M1ZMP8 (Aldehyde oxidase 3), Oryctolagus cuniculus

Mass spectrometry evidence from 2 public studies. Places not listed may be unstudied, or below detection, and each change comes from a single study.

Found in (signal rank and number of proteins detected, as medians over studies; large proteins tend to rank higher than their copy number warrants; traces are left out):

  seminal plasma | rank 33 of 390 (1 study)

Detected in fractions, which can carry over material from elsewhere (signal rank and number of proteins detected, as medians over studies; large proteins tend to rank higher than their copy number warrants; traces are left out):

  sperm, membranes | rank 69 of 680 (1 study)
  brain, extracellular vesicles | rank 380 of 1600 (1 study)